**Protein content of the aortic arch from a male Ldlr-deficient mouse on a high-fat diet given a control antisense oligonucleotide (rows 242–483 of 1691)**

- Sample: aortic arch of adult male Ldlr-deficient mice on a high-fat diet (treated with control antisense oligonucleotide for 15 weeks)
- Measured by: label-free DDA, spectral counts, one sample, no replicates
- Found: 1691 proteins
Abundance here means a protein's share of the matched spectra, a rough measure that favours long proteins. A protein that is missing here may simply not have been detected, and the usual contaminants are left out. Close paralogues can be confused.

Capg (Macrophage-capping protein): 0.082%; Ywhab (14-3-3 protein beta/alpha): 0.082%; Stip1 (Stress-induced-phosphoprotein 1): 0.082%; Atl3 (Atlastin-3): 0.082%; Asph (Aspartyl/asparaginyl beta-hydroxylase): 0.082%; Cfl1 (Cofilin-1): 0.082%; Aldh6a1 (Methylmalonate-semialdehyde/malonate-semialdehyde dehydrogenase [acylating], mitochondrial): 0.082%; Ap1b1 (AP-1 complex subunit beta-1): 0.082%; Ddx5 (Probable ATP-dependent RNA helicase DDX5): 0.082%; Etfa (Electron transfer flavoprotein subunit alpha, mitochondrial): 0.078%; Ehd1 (EH domain-containing protein 1): 0.078%; Sdha (Succinate dehydrogenase [ubiquinone] flavoprotein subunit, mitochondrial): 0.078%; Rab1a (Ras-related protein Rab-1A): 0.078%; Tcp1 (T-complex protein 1 subunit alpha): 0.078%; Esyt2 (Extended synaptotagmin-2): 0.078%; Kank2 (KN motif and ankyrin repeat domain-containing protein 2): 0.078%; Dctn2 (Dynactin subunit 2): 0.078%; Gnai2 (Guanine nucleotide-binding protein G(i) subunit alpha-2): 0.078%; Plcd1 (1-phosphatidylinositol 4,5-bisphosphate phosphodiesterase delta-1): 0.078%; Clu (Clusterin): 0.078%; Sorbs1 (Sorbin and SH3 domain-containing protein 1): 0.078%; Ldhb (L-lactate dehydrogenase B chain): 0.078%; Ldha (L-lactate dehydrogenase A chain): 0.078%; Ncl (Nucleolin): 0.078%; Pawr (PRKC apoptosis WT1 regulator protein): 0.074%; Gdi1 (Rab GDP dissociation inhibitor alpha): 0.074%; Pdia6 (Protein disulfide-isomerase A6): 0.074%; Tgfb1i1 (Transforming growth factor beta-1-induced transcript 1 protein): 0.074%; Snd1 (Staphylococcal nuclease domain-containing protein 1): 0.074%; Selenbp1 (Methanethiol oxidase): 0.074%.
Nes (Nestin): 0.074%; Copa (Coatomer subunit alpha): 0.074%; Fh (Fumarate hydratase, mitochondrial): 0.074%; Eif4a1 (Eukaryotic initiation factor 4A-I): 0.074%; Rap1b (Ras-related protein Rap-1b): 0.074%; Cct3 (T-complex protein 1 subunit gamma): 0.074%; Oat (Ornithine aminotransferase, mitochondrial): 0.074%; Prdx6 (Peroxiredoxin-6): 0.074%; Anxa11 (Annexin A11): 0.074%; Por (NADPH--cytochrome P450 reductase): 0.074%; Ftl1 (Ferritin light chain 1): 0.069%; Pdlim5 (PDZ and LIM domain protein 5): 0.069%; Lgals3 (Galectin-3): 0.069%; Itih1 (Inter-alpha-trypsin inhibitor heavy chain H1): 0.069%; Pdlim3 (PDZ and LIM domain protein 3): 0.069%; Hpx (Hemopexin): 0.069%; Rpn2 (Dolichyl-diphosphooligosaccharide--protein glycosyltransferase subunit 2): 0.069%; Hnrnpl (Heterogeneous nuclear ribonucleoprotein L): 0.069%; Arf1 (ADP-ribosylation factor 1): 0.069%; Acadl (Long-chain specific acyl-CoA dehydrogenase, mitochondrial): 0.069%; Fth1 (Ferritin heavy chain): 0.069%; Pabpc1 (Polyadenylate-binding protein 1): 0.069%; Uchl1 (Ubiquitin carboxyl-terminal hydrolase isozyme L1): 0.069%; Akr1a1 (Aldo-keto reductase family 1 member A1): 0.069%; Ehd4 (EH domain-containing protein 4): 0.069%; Ephx1 (Epoxide hydrolase 1): 0.069%; Gm6793 (Heterogeneous nuclear ribonucleoprotein A3): 0.069%; Serpinf1 (Pigment epithelium-derived factor): 0.069%; Sec23a (Protein transport protein Sec23A): 0.069%; Sorbs2 (Sorbin and SH3 domain-containing protein 2): 0.069%.
Cacna2d1 (Voltage-dependent calcium channel subunit alpha-2/delta-1): 0.069%; Ap2a1 (AP-2 complex subunit alpha-1): 0.069%; Mcam (Cell surface glycoprotein MUC18): 0.069%; Cat (Catalase): 0.069%; Rock2 (Rho-associated protein kinase 2): 0.069%; Atp2b4 (Plasma membrane calcium-transporting ATPase 4): 0.069%; Synm (Synemin): 0.069%; Septin9 (Septin-9): 0.069%; Psmd2 (26S proteasome non-ATPase regulatory subunit 2): 0.069%; Atic (Bifunctional purine biosynthesis protein ATIC): 0.069%; Col6a6 (Collagen alpha-6(VI) chain): 0.069%; Syne1 (Nesprin-1): 0.069%; Trim28 (Transcription intermediary factor 1-beta): 0.069%; Bcam (Basal cell adhesion molecule): 0.069%; Lta4h (Leukotriene A-4 hydrolase): 0.069%; Rnh1 (Ribonuclease inhibitor): 0.065%; Epb41l2 (Band 4.1-like protein 2): 0.065%; Got2 (Aspartate aminotransferase, mitochondrial): 0.065%; Sec31a (Protein transport protein Sec31A): 0.065%; Tufm (Elongation factor Tu, mitochondrial): 0.065%; Plin3 (Perilipin-3): 0.065%; Actr2 (Actin-related protein 2): 0.065%; Ldb3 (LIM domain-binding protein 3): 0.065%; Thbs1 (Thrombospondin-1): 0.065%; Eif3a (Eukaryotic translation initiation factor 3 subunit A): 0.065%; Cast (Calpastatin): 0.065%; Ppp1cb (Serine/threonine-protein phosphatase PP1-beta catalytic subunit): 0.065%; Rcn2 (Reticulocalbin-2): 0.065%; Lrpap1 (Alpha-2-macroglobulin receptor-associated protein): 0.065%; Slc25a4 (ADP/ATP translocase 1): 0.065%.
Hspa2 (Heat shock-related 70 kDa protein 2): 0.065%; Dctn1 (Dynactin subunit 1): 0.065%; Pcx (Pyruvate carboxylase): 0.065%; Ap2b1 (AP-2 complex subunit beta): 0.065%; Plin2 (Perilipin-2): 0.065%; Parva (Alpha-parvin): 0.061%; Tpm4 (Tropomyosin alpha-4 chain): 0.061%; Cfh (Complement factor H): 0.061%; Rplp0 (Large ribosomal subunit protein uL10): 0.061%; Acat1 (Acetyl-CoA acetyltransferase, mitochondrial): 0.061%; Uqcrc2 (Cytochrome b-c1 complex subunit 2, mitochondrial): 0.061%; Cmpk1 (UMP-CMP kinase): 0.061%; Cand1 (Cullin-associated NEDD8-dissociated protein 1): 0.061%; Comp (Cartilage oligomeric matrix protein): 0.061%; Rcn3 (Reticulocalbin-3): 0.061%; Cavin2 (Caveolae-associated protein 2): 0.061%; Mapk3 (Mitogen-activated protein kinase 3): 0.061%; Prdx5 (Peroxiredoxin-5, mitochondrial): 0.061%; Ptbp1 (Polypyrimidine tract-binding protein 1): 0.061%; Prdx2 (Peroxiredoxin-2): 0.061%; Pebp1 (Phosphatidylethanolamine-binding protein 1): 0.061%; Hip1 (Huntingtin-interacting protein 1): 0.061%; Pck2 (Phosphoenolpyruvate carboxykinase [GTP], mitochondrial): 0.061%; Cct4 (T-complex protein 1 subunit delta): 0.061%; Pygb (Glycogen phosphorylase, brain form): 0.061%; Rps3 (Small ribosomal subunit protein uS3): 0.061%; Ddx1 (ATP-dependent RNA helicase DDX1): 0.061%; Park7 (Parkinson disease protein 7 homolog): 0.061%; Eif4g1 (Eukaryotic translation initiation factor 4 gamma 1): 0.061%; G6pdx (Glucose-6-phosphate 1-dehydrogenase X): 0.061%.
Etfb (Electron transfer flavoprotein subunit beta): 0.061%; Taldo1 (Transaldolase): 0.061%; Hnrnpu (Heterogeneous nuclear ribonucleoprotein U): 0.061%; Synpo (Synaptopodin): 0.061%; Lmod1 (Leiomodin-1): 0.061%; Dnm1l (Dynamin-1-like protein): 0.061%; Pacsin2 (Protein kinase C and casein kinase substrate in neurons protein 2): 0.061%; Lrrfip1 (Leucine-rich repeat flightless-interacting protein 1): 0.061%; Cct8 (T-complex protein 1 subunit theta): 0.061%; Sncg (Gamma-synuclein): 0.061%; Uso1 (General vesicular transport factor p115): 0.061%; Cdh13 (Cadherin-13): 0.061%; Eef1g (Elongation factor 1-gamma): 0.061%; Septin7 (Septin-7): 0.061%; Syncrip (Heterogeneous nuclear ribonucleoprotein Q): 0.061%; Acsl1 (Long-chain-fatty-acid--CoA ligase 1): 0.061%; Marcks (Myristoylated alanine-rich C-kinase substrate): 0.061%; Psmb4 (Proteasome subunit beta type-4): 0.061%; Klc1 (Kinesin light chain 1): 0.056%; Itih4 (Inter alpha-trypsin inhibitor, heavy chain 4): 0.056%; Vps35 (Vacuolar protein sorting-associated protein 35): 0.056%; Acadm (Medium-chain specific acyl-CoA dehydrogenase, mitochondrial): 0.056%; Psme1 (Proteasome activator complex subunit 1): 0.056%; Nucb1 (Nucleobindin-1): 0.056%; Hnrnpm (Heterogeneous nuclear ribonucleoprotein M): 0.056%; Ddx3y (ATP-dependent RNA helicase DDX3Y): 0.056%; Pdhb (Pyruvate dehydrogenase E1 component subunit beta, mitochondrial): 0.056%; Cbr2 (Carbonyl reductase [NADPH] 2): 0.056%; Ppib (Peptidyl-prolyl cis-trans isomerase B): 0.056%; Hmgb1 (High mobility group protein B1): 0.056%.
Cct6a (T-complex protein 1 subunit zeta): 0.056%; Psmd1 (26S proteasome non-ATPase regulatory subunit 1): 0.056%; Hadh (Hydroxyacyl-coenzyme A dehydrogenase, mitochondrial): 0.056%; Dbnl (Drebrin-like protein): 0.056%; Lamc1 (Laminin subunit gamma-1): 0.056%; Vdac2 (Non-selective voltage-gated ion channel VDAC2): 0.056%; Hsph1 (Heat shock protein 105 kDa): 0.056%; Gpd2 (Glycerol-3-phosphate dehydrogenase, mitochondrial): 0.056%; Sucla2 (Succinate--CoA ligase [ADP-forming] subunit beta, mitochondrial): 0.056%; Ywhaq (14-3-3 protein theta): 0.056%; Numa1 (Nuclear mitotic apparatus protein 1): 0.056%; Aco1 (Cytoplasmic aconitate hydratase): 0.056%; Rab11b (Ras-related protein Rab-11B): 0.056%; Mtco2 (Cytochrome c oxidase subunit 2): 0.056%; Vars1 (Valine--tRNA ligase): 0.056%; Copb1 (Coatomer subunit beta): 0.056%; Dtna (Dystrobrevin alpha): 0.056%; Acan (Aggrecan core protein): 0.056%; Scpep1 (Retinoid-inducible serine carboxypeptidase): 0.056%; Rbp1 (Retinol-binding protein 1): 0.056%; Tnc (Tenascin): 0.056%; Pcdh7 (Protocadherin 7): 0.056%; Ncam1 (Neural cell adhesion molecule 1): 0.056%; Cope (Coatomer subunit epsilon): 0.056%; Ywhah (14-3-3 protein eta): 0.056%; Ppp1r12c (Protein phosphatase 1 regulatory subunit 12C): 0.052%; Coro1c (Coronin-1C): 0.052%; Spr (Sepiapterin reductase): 0.052%; Lamp1 (Lysosome-associated membrane glycoprotein 1): 0.052%; Gpx3 (Glutathione peroxidase 3): 0.052%.
Tmed10 (Transmembrane emp24 domain-containing protein 10): 0.052%; Bcap31 (B-cell receptor-associated protein 31): 0.052%; Acot9 (Acyl-coenzyme A thioesterase 9, mitochondrial): 0.052%; Caprin1 (Caprin-1): 0.052%; Ybx1 (Y-box-binding protein 1): 0.052%; Rps4x (Small ribosomal subunit protein eS4): 0.052%; Psmc1 (26S proteasome regulatory subunit 4): 0.052%; Erp29 (Endoplasmic reticulum resident protein 29): 0.052%; Akr1b1 (Aldo-keto reductase family 1 member B1): 0.052%; Serpinb6b (NK13): 0.052%; Ces1d (Carboxylesterase 1D): 0.052%; Igfbp7 (Insulin-like growth factor-binding protein 7): 0.052%; Ak1 (Adenylate kinase isoenzyme 1): 0.052%; Efemp1 (EGF-containing fibulin-like extracellular matrix protein 1): 0.052%; Npm1 (Nucleophosmin): 0.052%; Lgmn (Legumain): 0.052%; Sod1 (Superoxide dismutase [Cu-Zn]): 0.052%; Matr3 (Matrin-3): 0.052%; Eps15l1 (Epidermal growth factor receptor substrate 15-like 1): 0.052%; C5 (Complement C5): 0.052%; Camk2d (Calcium/calmodulin-dependent protein kinase type II subunit delta): 0.052%; Nsfl1c (NSFL1 cofactor p47): 0.052%; Suclg2 (Succinate--CoA ligase [GDP-forming] subunit beta, mitochondrial): 0.052%; Sun2 (SUN domain-containing protein 2): 0.052%; F13a1 (Coagulation factor XIII A chain): 0.052%; Abat (4-aminobutyrate aminotransferase, mitochondrial): 0.052%; Anxa7 (Annexin A7): 0.052%; Lasp1 (LIM and SH3 domain protein 1): 0.052%; Ogn (Mimecan): 0.052%; Xpo1 (Exportin-1): 0.052%.
Ak3 (GTP:AMP phosphotransferase AK3, mitochondrial): 0.052%; Slc25a12 (Electrogenic aspartate/glutamate antiporter SLC25A12, mitochondrial): 0.052%; Cyfip1 (Cytoplasmic FMR1-interacting protein 1): 0.052%; Ca3 (Carbonic anhydrase 3): 0.052%; Rtcb (RNA-splicing ligase RtcB homolog): 0.052%; Hk1 (Hexokinase-1): 0.052%; Lmnb2 (Lamin-B2): 0.052%; Tns2 (Tensin-2): 0.052%; Ubap2l (Ubiquitin-associated protein 2-like): 0.052%; Psmd11 (26S proteasome non-ATPase regulatory subunit 11): 0.052%; Aars1 (Alanine--tRNA ligase, cytoplasmic): 0.052%; Itpr1 (Inositol 1,4,5-trisphosphate-gated calcium channel ITPR1): 0.052%; Dsp (Desmoplakin): 0.052%; Dnm2 (Dynamin-2): 0.052%; Capzb (F-actin-capping protein subunit beta): 0.048%; Cbr1 (Carbonyl reductase [NADPH] 1): 0.048%; Psmc6 (26S proteasome regulatory subunit 10B): 0.048%; Rps2 (Small ribosomal subunit protein uS5): 0.048%; Tgfbi (Transforming growth factor-beta-induced protein ig-h3): 0.048%; Sfxn3 (Sideroflexin-3): 0.048%; Cavin3 (Caveolae-associated protein 3): 0.048%; Naga (Alpha-N-acetylgalactosaminidase): 0.048%; Glo1 (Lactoylglutathione lyase): 0.048%; Spp1 (Osteopontin): 0.048%; Hnrnph1 (Heterogeneous nuclear ribonucleoprotein H): 0.048%; Vasp (Vasodilator-stimulated phosphoprotein): 0.048%; Arhgdib (Rho GDP-dissociation inhibitor 2): 0.048%; Pon3 (Serum paraoxonase/lactonase 3): 0.048%; Usp9x (Ubiquitin carboxyl-terminal hydrolase 9X): 0.048%; Cobll1 (Cordon-bleu protein-like 1): 0.048%.
Flot2 (Flotillin-2): 0.048%; Tubb2a (Tubulin beta-2A chain): 0.048%.